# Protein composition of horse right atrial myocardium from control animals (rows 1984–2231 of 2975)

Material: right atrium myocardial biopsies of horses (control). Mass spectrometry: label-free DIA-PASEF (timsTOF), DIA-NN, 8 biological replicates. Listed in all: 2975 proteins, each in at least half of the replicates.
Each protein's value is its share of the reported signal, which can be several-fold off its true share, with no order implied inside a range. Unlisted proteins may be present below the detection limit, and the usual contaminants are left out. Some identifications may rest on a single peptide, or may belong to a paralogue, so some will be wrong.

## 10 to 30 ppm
- A0A3Q2HPM0 Uncharacterized protein
- AACS Isoform of A0A9L0S2F9, Acetoacetyl-CoA synthetase
- ABCB7 Isoform of F7D6Y8, ATP binding cassette subfamily B member 7
- ABCB8 Isoform of A0A3Q2HRH4, ATP binding cassette subfamily B member 8
- ABHD16A Abhydrolase domain containing 16A, phospholipase
- ACOX2 Isoform of F6R7L1, Acyl-CoA oxidase 2
- ACSL4 Acyl-CoA synthetase long chain family member 4
- ACTR10 Actin related protein 10
- ADD3 Isoform of A0A9L0T0N0, Adducin 3
- ALCAM Isoform of A0A9L0TGI1, Activated leukocyte cell adhesion molecule
- ALYREF Aly/REF export factor
- ANKRD1 Isoform of A0A3Q2HCU4, Ankyrin repeat domain 1
- APP Isoform of A0A3Q2IKB0, Amyloid-beta A4 protein
- ARMC1 Armadillo repeat-containing protein 1
- ASAH1 Isoform of F7BXK6, ceramidase
- ATP2B4 Isoform of A0A9L0R4P2, Calcium-transporting ATPase
- ATPAF1 Isoform of A0A9L0T6G4, ATP synthase mitochondrial F1 complex assembly factor 1
- BORCS7 Uncharacterized protein
- BUB3 Isoform of A0A9L0RDL4, BUB3 mitotic checkpoint protein
- CA4 Carbonic anhydrase 4
- CAPG Capping actin protein, gelsolin like
- CAPZA2 F-actin-capping protein subunit alpha-2
- CBFB Isoform of A0A9L0TSZ6, Core-binding factor subunit beta
- CBX5 Chromobox 5
- CFAP36 Cilia- and flagella-associated protein 36
- CFP Isoform of F6SP74, Complement factor properdin
- CHL1 Cell adhesion molecule L1 like
- CHMP4B Charged multivesicular body protein 4B
- CLPX Isoform of F7DUG8, Caseinolytic mitochondrial matrix peptidase chaperone subunit X
- CLTA Isoform of A0A5F5PEW2, Clathrin light chain A
- CNP 2',3'-cyclic-nucleotide 3'-phosphodiesterase
- CNTN4 Isoform of F6Z0B7, Contactin 4
- COA1 Isoform of A0A9L0R8E4, Cytochrome c oxidase assembly factor 1
- COL12A1 Isoform of F6QD89, Collagen type XII alpha 1 chain
- COL4A3 Isoform of A0A9L0SNX8, Collagen type IV alpha 3 chain
- COPB2 Coatomer subunit beta'
- COPZ1 Isoform of A0A3Q2KYI9, Coatomer subunit zeta
- COQ10B Coenzyme Q10B
- CORO1C Coronin
- CRMP1 Collapsin response mediator protein 1
- CSAD Cysteine sulfinic acid decarboxylase
- CSPG4 Isoform of F6T201, Chondroitin sulfate proteoglycan 4
- CTBP2 C-terminal binding protein 2
- CTTNBP2NL Isoform of A0A9L0RYZ0, CTTNBP2 N-terminal like
- CUL4A Cullin 4A
- CUL5 Cullin 5
- CYBRD1 Cytochrome b reductase 1
- DCK Isoform of F6X3X8, Deoxycytidine kinase
- DFFA DNA fragmentation factor subunit alpha
- DNAJA4 DnaJ heat shock protein family (Hsp40) member A4
- DOCK7 Isoform of A0A5F5Q138, Dedicator of cytokinesis 7
- DPP8 Dipeptidyl peptidase 8
- DPP9 Isoform of A0A3Q2LDE0, Dipeptidyl peptidase 9
- DRB MHC class II DR-beta chain
- DTNA Dystrobrevin alpha
- EFHC2 Isoform of A0A3Q2IC36, EF-hand domain containing 2
- EIF2S2 Uncharacterized protein
- EIF3E Eukaryotic translation initiation factor 3 subunit E
- EIF4A3 Eukaryotic translation initiation factor 4A3
- EMD Isoform of A0A9L0S1Q6, Emerin
- ENPP6 Ectonucleotide pyrophosphatase/phosphodiesterase 6
- EOGT EGF domain specific O-linked N-acetylglucosamine transferase
- EPS15L1 Epidermal growth factor receptor pathway substrate 15 like 1
- ERI3 Isoform of F7C592, ERI1 exoribonuclease family member 3
- EXOG Exo/endonuclease G
- F13B Coagulation factor XIII B chain
- F5 Coagulation factor V
- F6VZR0 Galectin
- FBL Isoform of F6TIM4, Fibrillarin
- FDXR NADPH:adrenodoxin oxidoreductase, mitochondrial
- FKBP5 Isoform of F7BHG1, peptidylprolyl isomerase
- FMC1 Uncharacterized protein
- FTMT Ferritin
- FXR2 Isoform of A0A9L0S6B9, FMR1 autosomal homolog 2
- G3BP1 Isoform of A0A9L0RQY4, G3BP stress granule assembly factor 1
- GLYCTK Isoform of F6QH72, Glycerate kinase
- GMFG Isoform of A0A3Q2LNN5, Glia maturation factor gamma
- GPHN Isoform of F7BVW4, Gephyrin
- GSTA3 Glutathione S-transferase
- H2BC11 Histone H2B
- HABP2 Hyaluronan binding protein 2
- HABP4 Hyaluronan binding protein 4
- HACL1 Isoform of F6WII8, 2-hydroxyacyl-CoA lyase 1
- HAGHL Hydroxyacylglutathione hydrolase like
- HDDC3 HD domain containing 3
- HEXB Isoform of F6VE62, Hexosaminidase subunit beta
- HMGCS1 Isoform of A0A9L0R3B1, Hydroxymethylglutaryl-CoA synthase
- HSPA12A Heat shock protein family A (Hsp70) member 12A
- HSPH1 Heat shock protein family H (Hsp110) member 1
- HTATSF1 Isoform of F6Z4L0, HIV-1 Tat specific factor 1
- IDI1 isopentenyl-diphosphate Delta-isomerase
- IGF1 Insulin-like growth factor 1
- IST1 Isoform of A0A9L0RKD3, IST1 homolog
- ITGB6 Isoform of F7B3K7, Integrin beta
- JMJD7 Isoform of A0A3Q2LJZ4, Phospholipase A2, group IVB (cytosolic)
- JPT2 Isoform of A0A9L0THN8, Jupiter microtubule associated homolog 2
- KAT6A Lysine acetyltransferase 6A
- KLC4 Isoform of A0A9L0SUP8, Kinesin light chain
- KLKB1 Isoform of A0A5F5PM23, Kallikrein B1
- KPNA4 Isoform of A0A3Q2HJ18, Karyopherin subunit alpha 4
- KPNB1 Isoform of A0A9L0RDY1, Karyopherin subunit beta 1
- LARS1 Isoform of A0A9L0TVJ4, leucine--tRNA ligase
- LETM1 Leucine zipper and EF-hand containing transmembrane protein 1
- LGMN Isoform of F6QSX9, Legumain
- LIMS2 LIM zinc finger domain containing 2
- LIPT2 Putative lipoyltransferase 2, mitochondrial
- LMAN2 Lectin, mannose binding 2
- LOC100034005 Large ribosomal subunit protein uL22
- LOC100053137 Tricarboxylate transport protein, mitochondrial
- LOC100054688 Isoform of A0A9L0RKU6, Xanthine dehydrogenase/oxidase
- LOC100060815 Isoform of A0A5F5PIA9, Sushi domain-containing protein
- LOC100061763 Pregnancy zone protein
- LOC100067589 N-acetyllactosaminide alpha-1,3-galactosyltransferase
- LOC106783161 Sushi domain-containing protein
- LYRM1 LYR motif containing 1
- MAP1A Microtubule associated protein 1A
- MAPRE2 Isoform of A0A9L0S1G0, Microtubule associated protein RP/EB family member 2
- MARS1 Isoform of A0A9L0SD70, Methionine--tRNA ligase, cytoplasmic
- MCRIP1 Isoform of F6RPY6, MAPK regulated corepressor interacting protein 1
- METAP1 Methionine aminopeptidase
- MICOS13 MICOS complex subunit MIC13
- MLEC Malectin
- MLST8 Isoform of H9GZU5, MTOR associated protein, LST8 homolog
- MLYCD Malonyl-CoA decarboxylase
- MOB4 MOB family member 4, phocein
- MPZ Myelin protein P0
- MRPL11 Mitochondrial ribosomal protein L11
- MRPL17 Large ribosomal subunit protein bL17m
- MRPS22 Isoform of A0A9L0SMV9, Mitochondrial ribosomal protein S22
- MRPS35 Mitochondrial ribosomal protein S35
- MT-CO3 Cytochrome c oxidase subunit 3
- MTDH Isoform of F6ZU62, Metadherin
- MTR Isoform of F7A7C7, 5-methyltetrahydrofolate-homocysteine methyltransferase
- MVK Isoform of A0A5F5PNU8, Mevalonate kinase
- MYH14 Isoform of A0A9L0STC4, Myosin heavy chain 14
- MYPN Myopalladin
- NAA50 N-alpha-acetyltransferase 50, NatE catalytic subunit
- NDUFAF3 NADH dehydrogenase [ubiquinone] 1 alpha subcomplex assembly factor 3
- NDUFAF4 NADH dehydrogenase [ubiquinone] 1 alpha subcomplex assembly factor 4
- NLRX1 Isoform of F6UGN9, NLR family member X1
- NMRAL1 Isoform of A0A9L0TSD8, NmrA like redox sensor 1
- NPY Neuropeptide Y
- NSF Isoform of F7DGE2, Vesicle-fusing ATPase
- NSUN2 Isoform of F6X1V6, tRNA (cytosine(34)-C(5))-methyltransferase
- NTPCR Nucleoside-triphosphatase, cancer-related
- NUDC Nuclear migration protein nudC
- NUDT13 Nudix hydrolase 13
- OARD1 O-acyl-ADP-ribose deacylase 1
- OBSCN Isoform of A0A9L0SKN7, Obscurin, cytoskeletal calmodulin and titin-interacting RhoGEF
- OBSL1 Isoform of A0A3Q2LDX3, Obscurin like cytoskeletal adaptor 1
- OPTN Optineurin
- PBLD Phenazine biosynthesis like protein domain containing
- PC Pyruvate carboxylase
- PCK2 Isoform of A0A3Q2HYF0, phosphoenolpyruvate carboxykinase (GTP)
- PCOLCE Procollagen C-endopeptidase enhancer
- PDE4DIP Isoform of A0A9L0SXM2, Phosphodiesterase 4D interacting protein
- PDGFRB Isoform of F6Q748, Platelet-derived growth factor receptor beta
- PDLIM2 PDZ and LIM domain 2
- PDLIM4 Isoform of A0A3Q2H7C0, PDZ and LIM domain 4
- PEF1 Penta-EF-hand domain containing 1
- PHACTR3 Phosphatase and actin regulator
- PHF5A Isoform of F6VHY1, PHD finger protein 5A
- PHLDB2 Isoform of A0A3Q2HNL8, Pleckstrin homology like domain family B member 2
- PITPNA Phosphatidylinositol transfer protein alpha
- PLXNB2 Plexin B2
- PON1 Isoform of F7DTV1, Paraoxonase 1
- PPP1CC Isoform of F7AYW3, Protein phosphatase 1 catalytic subunit gamma
- PPP1R12B Protein phosphatase 1 regulatory subunit
- PPP3CB Serine/threonine-protein phosphatase
- PPP6C Isoform of F6VRC2, Serine/threonine-protein phosphatase
- PRKAG2 Isoform of F6SMN4, Protein kinase AMP-activated non-catalytic subunit gamma 2
- PROS1 Isoform of A0A3Q2HAN3, Protein S
- PSME2 Proteasome activator subunit 2
- PSPC1 Paraspeckle component 1
- PTBP1 Isoform of A0A9L0S312, Polypyrimidine tract-binding protein 1
- PTGIS Prostaglandin I2 synthase
- PTPRM Isoform of A0A3Q2GYC1, protein-tyrosine-phosphatase
- RAB22A RAB22A, member RAS onco family
- RALB Isoform of A0A9L0TDR8, RAS like proto-onco B
- RARS2 Isoform of A0A9L0RJV4, arginine--tRNA ligase
- RBM14 Isoform of A0A9L0SZX2, RNA binding motif protein 14
- RBMX RNA binding motif protein X-linked
- RPL13 Isoform of A0A9L0SII4, 60S ribosomal protein L13
- RPL23A Uncharacterized protein
- RPL27A Ribosomal protein L27a
- RPL29 Isoform of A0A9L0T1H1, Ribosomal protein L29
- RPL38 Isoform of A0A9L0RY69, Ribosomal protein L38
- RPN1 Dolichyl-diphosphooligosaccharide--protein glycosyltransferase subunit 1
- RPS25 Ribosomal protein S25
- RRAS2 Isoform of A0A9L0SAB1, RAS related 2
- RSU1 Isoform of A0A9L0RFG8, Ras suppressor protein 1
- RUVBL2 Isoform of A0A9L0T1I9, RuvB like AAA ATPase 2
- SAFB Scaffold attachment factor B
- SARDH Isoform of A0A5F5PZK4, Sarcosine dehydrogenase
- SCARB2 Isoform of A0A3Q2LUF6, Scavenger receptor class B member 2
- SEC22B Vesicle-trafficking protein SEC22b
- SEC23A Protein transport protein SEC23
- SEC31A Isoform of F6Q3I9, SEC31 homolog A, COPII coat complex component
- SERF2 Isoform of A0A5F5PH33, Uncharacterized protein
- SF1 Isoform of F6QXS3, Splicing factor 1
- SFXN4 Isoform of A0A9L0TU21, Sideroflexin 4
- SGSH N-sulfoglucosamine sulfohydrolase
- SKP1 Isoform of A0A9L0T580, S-phase kinase associated protein 1
- SLC25A5 Isoform of A0A5F5PQN7, Solute carrier family 25 member 5
- SMYD5 Histone-lysine N-trimethyltransferase SMYD5
- SNRPD2 Small nuclear ribonucleoprotein Sm D2
- SNX1 Isoform of A0A9L0SI41, Sorting nexin-1
- SRM Spermidine synthase
- STOM Isoform of F6RA08, Stomatin
- STRN3 Striatin 3
- SUMF2 Isoform of A0A5F5PKF2, Sulfatase modifying factor 2
- SURF4 Isoform of A0A9L0SKY1, Surfeit locus protein 4
- SYNJ2BP Isoform of A0A9L0T994, Synaptojanin 2 binding protein
- TANC1 Isoform of A0A3Q2I8M9, Tetratricopeptide repeat, ankyrin repeat and coiled-coil containing 1
- TARS3 Isoform of F6QGT2, threonine--tRNA ligase
- TECPR1 Isoform of A0A9L0RPP0, Tectonin beta-propeller repeat containing 1
- TESC Isoform of A0A3Q2I9A1, Tescalcin
- THNSL2 Isoform of F7AGQ3, Threonine synthase like 2
- THTPA Thiamine-triphosphatase
- THUMPD3 Isoform of A0A9L0TJ36, THUMP domain containing 3
- TIAL1 Isoform of A0A3Q2I6E1, TIA1 cytotoxic granule associated RNA binding protein like 1
- TIMM9 Mitochondrial import inner membrane translocase subunit
- TLN2 Isoform of F6YFZ7, Talin 2
- TMED4 Transmembrane p24 trafficking protein 4
- TMEM109 Transmembrane protein 109
- TMEM43 Transmembrane protein 43
- TMOD1 Isoform of A0A9L0T5M2, Tropomodulin 1
- TMPO Isoform of A0A5F5PV98, Thymopoietin
- TMSB10 Thymosin beta-10
- TOMM40 Isoform of A0A3Q2I9Z0, Translocase of outer mitochondrial membrane 40
- TOMM70 Translocase of outer mitochondrial membrane 70
- TPPP Tubulin polymerization promoting protein
- TPR Isoform of F6Y257, Translocated promoter region, nuclear basket protein
- TRAPPC1 Trafficking protein particle complex subunit
- TRIP10 Thyroid hormone receptor interactor 10
- TRNT1 tRNA nucleotidyl transferase 1
- TSPO Isoform of F6YYU3, Translocator protein
- TWF2 Twinfilin actin binding protein 2
- UBA2 Isoform of A0A3Q2ICQ9, SUMO-activating enzyme subunit 2
- UBA6 Isoform of F6SA09, Ubiquitin like modifier activating enzyme 6
- UBE2K Isoform of A0A9L0RW33, E2 ubiquitin-conjugating enzyme
- UBXN10 UBX domain protein 10
- UPF1 UPF1 RNA helicase and ATPase
- USP14 Isoform of A0A5F5PED6, Ubiquitin carboxyl-terminal hydrolase 14
- VWA2 Isoform of A0A5F5PNB0, von Willebrand factor A domain containing 2
- VWF Isoform of A0A9L0R734, von Willebrand factor
- YOD1 Ubiquitin thioesterase OTU
- ZNF207 Isoform of A0A3Q2L5I7, Zinc finger protein 207